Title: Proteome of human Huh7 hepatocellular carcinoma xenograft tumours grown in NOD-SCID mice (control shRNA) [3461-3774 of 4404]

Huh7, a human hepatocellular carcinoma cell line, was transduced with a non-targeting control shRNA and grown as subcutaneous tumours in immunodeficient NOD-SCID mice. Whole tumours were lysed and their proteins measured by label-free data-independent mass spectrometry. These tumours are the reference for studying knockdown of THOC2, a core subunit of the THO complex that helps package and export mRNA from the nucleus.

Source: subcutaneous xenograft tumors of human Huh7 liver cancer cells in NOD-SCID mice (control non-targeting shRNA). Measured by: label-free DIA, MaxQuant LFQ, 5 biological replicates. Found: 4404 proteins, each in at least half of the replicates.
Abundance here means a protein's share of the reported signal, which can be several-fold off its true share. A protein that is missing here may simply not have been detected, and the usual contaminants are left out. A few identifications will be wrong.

Symbol	Amount (ppm)	Found in
POLR3G	22	5/5
ERMP1	22	5/5
KAT7	22	4/5
SCRN3	22	5/5
TATDN1	22	4/5
DDX49	22	5/5
UQCC1	22	5/5
SGF29	22	5/5
PAXX	22	5/5
RNF113A	22	5/5
ZNF622	22	5/5
TRIM33	22	5/5
NUDT9	22	4/5
NUP42	22	4/5
DHRS7B	22	5/5
CCNK	22	5/5
STRBP	22	5/5
TMEM126A	22	4/5
THOC7	22	4/5
ARL6IP4	22	5/5
HSPA12A	22	4/5
PML	22	5/5
MRPS33	22	5/5
ABCF3	22	5/5
GIT1	22	5/5
USP11	22	5/5
TLN2	22	5/5
POMK	22	4/5
EXOC7	22	5/5
USP22	22	4/5
DLG3	22	5/5
DPH2	22	5/5
PIGU	22	5/5
ZMAT2	22	5/5
SMAP1	22	4/5
EXOC1	21	5/5
SPIN1	21	5/5
ECSIT	21	5/5
PIGT	21	5/5
DHPS	21	4/5
TBP	21	4/5
CDC16	21	5/5
DDAH2	21	5/5
FTSJ1	21	5/5
USP47	21	5/5
SLC4A7	21	5/5
CDC34	21	3/5
RAB4A	21	5/5
RIC8A	21	5/5
FAHD2A/FAHD2B	21	5/5
MNAT1	21	5/5
CTU1	21	4/5
MED15	21	5/5
NGLY1	21	4/5
PMF1	21	4/5
DDX51	21	5/5
CNOT2	21	3/5
MRPL24	21	5/5
BOD1L1	21	5/5
MRPL58	21	4/5
NDUFAF1	21	4/5
SELENOS	21	5/5
FAM91A1	21	5/5
EFEMP1	21	5/5
CUL5	21	5/5
PRKAA2	21	5/5
CNOT10	21	5/5
PUDP	21	4/5
NEK7	21	5/5
WNK1	21	5/5
HS2ST1	21	4/5
GNAI1	21	5/5
LAMA4	21	5/5
POLR3D	21	5/5
MICALL1	21	5/5
UBR7	21	5/5
SS18	21	3/5
CNOT9	21	5/5
SPAG5	21	5/5
VAC14	21	5/5
EIF4G3	21	5/5
USP36	21	4/5
SGPL1	21	5/5
GEMIN8	21	4/5
RNF214	21	5/5
WDR45B	21	5/5
MRC2	21	5/5
PPCS	21	5/5
SH3BP1	21	4/5
XDH	20	4/5
CNPY4	20	4/5
MED30	20	4/5
GCLC	20	5/5
GOLGA5	20	5/5
XPO4	20	5/5
NUDT19	20	5/5
STAM2	20	4/5
KCTD15	20	5/5
NCEH1	20	5/5
BUD31	20	5/5
ATRX	20	5/5
DHX29	20	5/5
METTL14	20	4/5
COL4A1	20	3/5
HLTF	20	5/5
MYBPC1	20	3/5
TRAPPC8	20	5/5
ATP13A1	20	5/5
MPZL1	20	4/5
NSMCE2	20	5/5
CTU2	20	5/5
TRABD	20	5/5
DIAPH2	20	5/5
ANAPC15	20	4/5
CCDC25	20	4/5
MED8	20	4/5
BABAM1	20	5/5
HAUS1	20	3/5
RBM4B	20	4/5
RTF2	20	5/5
ABCB10	20	5/5
DYNC2H1	20	5/5
TRNT1	20	5/5
ZNF830	20	4/5
SPTB	20	5/5
CCDC134	20	5/5
SCFD2	20	5/5
MAGED1	20	3/5
LLGL1	20	4/5
DCK	20	3/5
GABPA	20	5/5
UNC119B	20	4/5
GPX8	20	5/5
CWC22	20	5/5
VIRMA	20	5/5
RRP8	20	4/5
MLF2	20	4/5
TPMT	20	3/5
MPHOSPH8	20	5/5
MRPL55	20	3/5
CDKAL1	20	5/5
NFYA	20	3/5
MVP	20	4/5
TXNL4A	20	3/5
ETHE1	20	5/5
HERC4	20	5/5
TTC5	20	5/5
PALS1	20	4/5
ARFGAP3	20	5/5
MRPL15	20	5/5
AKAP17A	20	5/5
SLC25A15	20	5/5
DPP9	20	5/5
CDCA5	19	4/5
GPATCH8	19	5/5
ITGB5	19	3/5
ORC3	19	5/5
L2HGDH	19	5/5
KIF22	19	5/5
RFT1	19	3/5
OPA3	19	4/5
HOOK1	19	5/5
GXYLT1	19	5/5
HAUS7	19	5/5
POLR3B	19	5/5
DVL2	19	5/5
YRDC	19	4/5
CHAF1A	19	5/5
C1orf52	19	5/5
MINPP1	19	4/5
WFS1	19	5/5
SCML2	19	5/5
RNF25	19	5/5
APOBEC3C	19	5/5
COL6A2	19	3/5
DUS3L	19	5/5
LRBA	19	5/5
INTS2	19	4/5
TSEN34	19	5/5
PRC1	19	5/5
TBC1D5	19	5/5
CDC45	19	5/5
YTHDC1	19	5/5
FOXK2	19	5/5
PTER	19	5/5
ARHGEF7	19	5/5
RACGAP1	19	5/5
SETD3	19	5/5
MRPL18	19	4/5
CCDC137	19	5/5
YEATS4	19	5/5
LACTB	19	5/5
BCKDHB	19	4/5
ESS2	19	5/5
KTI12	19	4/5
NFYC	19	3/5
PHIP	19	5/5
C6orf120	19	3/5
MRPL32	19	3/5
MVB12A	19	5/5
MAP2K3	19	4/5
SCYL2	19	5/5
LTBP1	19	5/5
SLC39A10	19	5/5
GPN3	19	4/5
PDPR	19	5/5
CDK9	19	5/5
UBP1	19	5/5
WASHC4	19	5/5
GCA	19	5/5
CDC23	19	5/5
DCAF1	19	5/5
NSUN5	19	5/5
TUBGCP3	19	5/5
MED1	19	5/5
PARVA	19	4/5
COG5	19	5/5
UFSP2	19	5/5
PRKCA	19	5/5
KIF2C	19	5/5
GALNT1	19	5/5
C11orf68	19	5/5
ABT1	19	5/5
SNRNP27	19	5/5
RNMT	19	5/5
ANO6	18	5/5
NCAPG2	18	5/5
SYNE2	18	5/5
EFNB1	18	5/5
SRCAP	18	5/5
DNAJB12	18	5/5
PPP1R11	18	4/5
UBE3C	18	5/5
DNAJC13	18	5/5
SLC1A4	18	4/5
FNTB	18	5/5
CDH13	18	3/5
DNAJC1	18	3/5
NIPBL	18	5/5
SRR	18	4/5
DTNBP1	18	4/5
PRKCD	18	5/5
ZMYM3	18	5/5
RAD18	18	4/5
ARRB1	18	3/5
ACAP2	18	5/5
FHOD1	18	5/5
INTS7	18	5/5
ARFGAP2	18	4/5
PDK3	18	4/5
MAPK9	18	5/5
ZNF384	18	4/5
SFSWAP	18	5/5
PLD3	18	5/5
NUDT16	18	4/5
GPATCH4	18	5/5
COG6	18	5/5
HINT3	18	5/5
CDK12	18	4/5
MAN1A1	18	3/5
NT5C3A	18	5/5
ALG1	18	4/5
FBXO7	18	4/5
WIZ	18	5/5
OS9	18	5/5
AGT	18	4/5
LMAN2L	18	4/5
FNBP1L	18	4/5
NFKB1	18	5/5
LAMA1	18	5/5
COG2	18	4/5
SRBD1	18	5/5
SIX1	18	5/5
KIF1B	18	5/5
POFUT2	18	5/5
KLHDC4	18	3/5
BNIP1	18	4/5
SMPDL3B	18	4/5
LPCAT2	18	4/5
TRRAP	18	5/5
ACOT8	18	4/5
ANXA3	18	3/5
PLA2G4A	18	4/5
GOSR2	18	5/5
RPTOR	18	5/5
IMPACT	17	4/5
TUBGCP4	17	5/5
NHEJ1	17	5/5
MRPS15	17	5/5
MED27	17	4/5
ZC3H7A	17	5/5
ACAD11	17	5/5
NUSAP1	17	5/5
FAM107B	17	5/5
HAUS6	17	5/5
CCNT1	17	4/5
LRRC1	17	5/5
TRIP11	17	5/5
NSMCE4A	17	5/5
KLC2	17	5/5
DOCK11	17	4/5
PCLAF	17	5/5
SPECC1L	17	5/5
STXBP1	17	4/5
CAND2	17	5/5
ATPAF2	17	5/5
PKN1	17	5/5
CYGB	17	3/5
CAAP1	17	4/5
GFPT2	17	4/5
RSF1	17	5/5
MTIF2	17	4/5
STEEP1	17	3/5
GCC2	17	5/5